## Proteins co-purifying with tagged TcAPI5 in Trypanosoma cruzi Dm28c

A tagged form of TcAPI5, the T. cruzi ortholog of apoptosis inhibitor 5, was affinity-purified from cultured T. cruzi Dm28c cells and its co-purifying proteins were compared with those from untagged wild-type cells put through the same purification. In other eukaryotes API5 has been linked to apoptosis regulation and to mRNA processing complexes, and this parasite has unusual mRNA export machinery, which is why API5 was examined as a candidate component.

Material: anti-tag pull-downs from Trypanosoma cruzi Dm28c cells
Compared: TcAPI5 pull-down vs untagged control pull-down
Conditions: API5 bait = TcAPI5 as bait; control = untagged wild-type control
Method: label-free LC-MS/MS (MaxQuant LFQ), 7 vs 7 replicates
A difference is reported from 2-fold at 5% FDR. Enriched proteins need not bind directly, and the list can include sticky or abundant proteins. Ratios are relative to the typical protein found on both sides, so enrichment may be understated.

Of 51 proteins tested, 2 were enriched.

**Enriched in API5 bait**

| gene name | description | fold change | same direction in | q |
| --- | --- | --- | --- | --- |
| TcCLB.505169.10 | polyubiquitin, putative, degenerate | 2.3x | 7/7 | 0.009 |

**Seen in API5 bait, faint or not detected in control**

| gene name | protein name | replicates detected |
| --- | --- | --- |
| TcCLB.511807.280 | Uncharacterized protein | 7/7 |

Very few proteins stand out above the untagged background, and the bait itself is not among them. Polyubiquitin is the one annotated protein that passes the test, alongside an uncharacterized protein, so the list gives little evidence of a stable API5 complex under these conditions.